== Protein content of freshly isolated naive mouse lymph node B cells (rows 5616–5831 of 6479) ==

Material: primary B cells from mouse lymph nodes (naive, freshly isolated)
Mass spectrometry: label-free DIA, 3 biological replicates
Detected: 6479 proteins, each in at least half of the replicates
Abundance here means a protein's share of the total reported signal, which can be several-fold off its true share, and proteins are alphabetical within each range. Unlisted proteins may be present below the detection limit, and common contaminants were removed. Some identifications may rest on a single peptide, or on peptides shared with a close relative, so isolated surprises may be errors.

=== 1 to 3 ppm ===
Aasdhppt L-aminoadipate-semialdehyde dehydrogenase-phosphopantetheinyl transferase
Abcc4 ATP-binding cassette sub-family C member 4
Abcd4 Lysosomal cobalamin transporter ABCD4
Abl1 Tyrosine-protein kinase ABL1
Acad11 Acyl-CoA dehydrogenase family member 11
Acp5 Tartrate-resistant acid phosphatase type 5
Akt3 RAC-gamma serine/threonine-protein kinase
Alyref2 Aly/REF export factor 2
Ammecr1 Nuclear protein AMMECR1
Ark2n Protein ARK2N
Arl5a ADP-ribosylation factor-like protein 5A
Asb3 Ankyrin repeat and SOCS box protein 3
Atf1 Cyclic AMP-dependent transcription factor ATF-1
Atg12 Ubiquitin-like protein ATG12
Atxn1l Ataxin-1-like
Aven Cell death regulator Aven
B3galt6 Beta-1,3-galactosyltransferase 6
Bet1l BET1-like protein
Bfar Bifunctional apoptosis regulator
Bin3 Bridging integrator 3
Bola3 BolA-like protein 3
C7 Complement component C7
Ccdc59 Thyroid transcription factor 1-associated protein 26
Ccdc69 Coiled-coil domain-containing protein 69
Ccnc Cyclin-C
Cdk10 Cyclin-dependent kinase 10
Cep128 Centrosomal protein of 128 kDa
Cep63 Centrosomal protein of 63 kDa
Cep68 Centrosomal protein of 68 kDa
Cep95 Centrosomal protein of 95 kDa
Cfap298 Cilia- and flagella-associated protein 298
Cfap418 Cilia- and flagella-associated protein 418
Clcn3 H(+)/Cl(-) exchange transporter 3
Creg1 Protein CREG1
Csrp2 Cysteine and glycine-rich protein 2
Ddi1 Protein DDI1 homolog 1
Degs1 Sphingolipid delta(4)-desaturase DES1
Dennd11 DENN domain-containing protein 11
Det1 DET1 homolog
Dgke Diacylglycerol kinase epsilon
Dnajb2 DnaJ homolog subfamily B member 2
Dnajc21 DnaJ homolog subfamily C member 21
Dnajc24 DnaJ homolog subfamily C member 24
Dpy30 Protein dpy-30 homolog
Dtx2 Probable E3 ubiquitin-protein ligase DTX2
Egr3 Early growth response protein 3
Endod1 Endonuclease domain-containing 1 protein
Epm2aip1 EPM2A-interacting protein 1
Ergic2 Endoplasmic reticulum-Golgi intermediate compartment protein 2
F13b Coagulation factor XIII B chain
Fahd1 Oxaloacetate tautomerase FAHD1, mitochondrial
Fbxl18 E9F-box and leucine-rich repeat protein 18
Fbxo46 F-box only protein 46
Fchsd1 F-BAR and double SH3 domains protein 1
Fcrl5 Fc receptor-like protein 5
Foxj3 Forkhead box protein J3
Foxp4 Forkhead box protein P4
Fundc1 FUN14 domain-containing protein 1
Fxyd5 FXYD domain-containing ion transport regulator 5
Galns N-acetylgalactosamine-6-sulfatase
Galnt7 N-acetylgalactosaminyltransferase 7
Gins2 DNA replication complex GINS protein PSF2
Gla Alpha-galactosidase A
Gpam Glycerol-3-phosphate acyltransferase 1, mitochondrial
Gpr107 Protein GPR107
Gsdma Gasdermin-A
Gtf2h3 General transcription factor IIH subunit 3
Hacl1 2-hydroxyacyl-CoA lyase 1
Haus2 HAUS augmin-like complex subunit 2
Hax1 HCLS1-associated protein X-1
Hdac4 Histone deacetylase 4
Hdac5 Histone deacetylase 5
Hide1 Protein HIDE1
Hip1 Huntingtin-interacting protein 1
Hook1 Protein Hook homolog 1
Hpcal1 Hippocalcin-like protein 1
Hspa13 Heat shock 70 kDa protein 13
Ice2 Little elongation complex subunit 2
IGHG3 A0A4E9IgG3
Igkv3-7 A0A075B5Immunoglobulin kappa variable 3-7
Ilrun Protein ILRUN
Ipcef1 Interactor protein for cytohesin exchange factors 1
Iqcb1 IQ calmodulin-binding motif-containing protein 1
Irak1 Interleukin-1 receptor-associated kinase 1
Irgm2 Immunity-related GTPase family M protein 2
Jak2 Tyrosine-protein kinase JAK2
Klf2 Krueppel-like factor 2
Klf3 Krueppel-like factor 3
Klhl18 Kelch-like protein 18
Kptn KICSTOR complex protein kaptin
Ksr1 Kinase suppressor of Ras 1
Lyz1 Lysozyme C-1
Map4k5 Mitogen-activated protein kinase kinase kinase kinase 5
Mapkap1 Target of rapamycin complex 2 subunit MAPKAP1
Mbnl3 Muscleblind-like protein 3
Meak7 MTOR-associated protein MEAK7
Med22 Mediator of RNA polymerase II transcription subunit 22
Med7 Mediator of RNA polymerase II transcription subunit 7
Mink1 Misshapen-like kinase 1
Mkrn1 E3 ubiquitin-protein ligase makorin-1
Mmgt1 ER membrane protein complex subunit 5
Mrm3 rRNA methyltransferase 3, mitochondrial
Mrps12 Small ribosomal subunit protein uS12m
Mtmr4 Phosphatidylinositol-3,5-bisphosphate 3-phosphatase MTMR4
Naaa N-acylethanolamine-hydrolyzing acid amidase
Nde1 Nuclear distribution protein nudE homolog 1
Ndor1 NADPH-dependent diflavin oxidoreductase 1
Necap1 Adaptin ear-binding coat-associated protein 1
Nedd4 E3 ubiquitin-protein ligase NEDD4
Nek3 Serine/threonine-protein kinase Nek3
Nenf Neudesin
Nfkbid NF-kappa-B inhibitor delta
Nr1h2 Oxysterols receptor LXR-beta
Nt5dc3 5'-nucleotidase domain-containing protein 3
Nup42 Nucleoporin NUP42
Oxnad1 Oxidoreductase NAD-binding domain-containing protein 1
P01665 Ig kappa chain V-III region PC 7043
Panx1 Pannexin-1
Parl Presenilin-associated rhomboid-like protein, mitochondrial
Pcmtd2 Protein-L-isoaspartate O-methyltransferase domain-containing protein 2
Pdp2 [Pyruvate dehydrogenase [acetyl-transferring]]-phosphatase 2, mitochondrial
Pex1 Peroxisomal ATPase PEX1
Pex19 Peroxisomal biogenesis factor 19
Pex6 Peroxisomal ATPase PEX6
Pinx1 PIN2/TERF1-interacting telomerase inhibitor 1
Plxnb2 Plexin-B2
Pofut2 GDP-fucose protein O-fucosyltransferase 2
Polg DNA polymerase subunit gamma-1
Polr3d DNA-directed RNA polymerase III subunit RPC4
Pop7 Ribonuclease P protein subunit p20
Ppp1r35 Protein phosphatase 1 regulatory subunit 35
Prxl2b Prostamide/prostaglandin F synthase
Q5EBG8 Uncharacterized protein C1orf50 homolog
R3hcc1 R3H and coiled-coil domain-containing protein 1
Rad54l2 Helicase ARIP4
Rapgef4 Rap guanine nucleotide exchange factor 4
Rbm43 RNA-binding protein 43
Rbm4b RNA-binding protein 4B
Reep4 Receptor expression-enhancing protein 4
Rlim E3 ubiquitin-protein ligase RLIM
Rnf121 E3 ubiquitin ligase Rnf121
Rnf170 E3 ubiquitin-protein ligase RNF170
Rnf216 E3 ubiquitin-protein ligase RNF216
Rnf220 E3 ubiquitin-protein ligase Rnf220
Romo1 Reactive oxygen species modulator 1
Rrad GTP-binding protein RAD
Rufy2 RUN and FYVE domain-containing protein 2
S1pr1 Sphingosine 1-phosphate receptor 1
Samd1 Sterile alpha motif domain-containing protein 1
Scai Protein SCAI
Sdc4 Syndecan-4
Sdf4 45 kDa calcium-binding protein
Secisbp2l Selenocysteine insertion sequence-binding protein 2-like
Sft2d2 Vesicle transport protein SFT2B
Sh3bp5 SH3 domain-binding protein 5
Sipa1l1 Signal-induced proliferation-associated 1-like protein 1
Slc25a25 Mitochondrial adenyl nucleotide antiporter SLC25A25
Slc29a3 Equilibrative nucleoside transporter 3
Slc2a3 Solute carrier family 2, facilitated glucose transporter member 3
Slc30a6 Zinc transporter 6
Slc35b1 Solute carrier family 35 member B1
Slc4a2 Anion exchange protein 2
Slc7a5 Large neutral amino acids transporter small subunit 1
Snapc1 snRNA-activating protein complex subunit 1
Snx11 Sorting nexin-11
Snx19 Sorting nexin-19
Spryd7 SPRY domain-containing protein 7
Srgap2 SLIT-ROBO Rho GTPase-activating protein 2
Ss18 Protein SSXT
Ssh3 Protein phosphatase Slingshot homolog 3
Svbp Small vasohibin-binding protein
Svil Supervillin
Taf1a TATA box-binding protein-associated factor RNA polymerase I subunit A
Talpid3 Protein TALPID3
Tarbp2 RISC-loading complex subunit TARBP2
Tasor2 Protein TASOR 2
Tbc1d25 TBC1 domain family member 25
Tbrg1 Transforming growth factor beta regulator 1
Thap1 THAP domain-containing protein 1
Timm21 Mitochondrial import inner membrane translocase subunit Tim21
Tmco6 Transmembrane and coiled-coil domain-containing protein 6
Tmem115 Transmembrane protein 115
Tmem143 Transmembrane protein 143
Tmem256 Transmembrane protein 256
Tmem259 Membralin
Tmem260 Protein O-mannosyl-transferase TMEM260
Tmprss13 Transmembrane protease serine 13
Tnfrsf13b Tumor necrosis factor receptor superfamily member 13B
Top3a DNA topoisomerase 3-alpha
Tpcn1 Two pore calcium channel protein 1
Tsc22d2 TSC22 domain family protein 2
Tubb3 Tubulin beta-3 chain
Ubac1 Ubiquitin-associated domain-containing protein 1
Ubxn2b UBX domain-containing protein 2B
Uqcc2 Ubiquinol-cytochrome c reductase complex assembly factor 2
Uqcr11 Cytochrome b-c1 complex subunit 10
Urgcp Up-regulator of cell proliferation
Usp11 Ubiquitin carboxyl-terminal hydrolase 11
Vamp2 Vesicle-associated membrane protein 2
Wdr53 WD repeat-containing protein 53
Wdr90 WD repeat-containing protein 90
Wrap73 WD repeat-containing protein WRAP73
Zbtb21 E9Q3Zinc finger and BTB domain containing 21
Zcchc7 Zinc finger CCHC domain-containing protein 7
Zdhhc3 Palmitoyltransferase ZDHHC3
Zdhhc5 Palmitoyltransferase ZDHHC5
Zfp646 Zinc finger protein 646
Zfyve27 Protrudin
Zhx1 Zinc fingers and homeoboxes protein 1
Znf146 Zinc finger protein OZF
Znf276 Zinc finger protein 276
Znf296 Zinc finger protein 296
Znf32 Zinc finger protein 32
Znf654 Zinc finger protein 654
Znrf2 E3 ubiquitin-protein ligase ZNRF2
Zwint Outer kinetochore KNL1 complex subunit ZWINT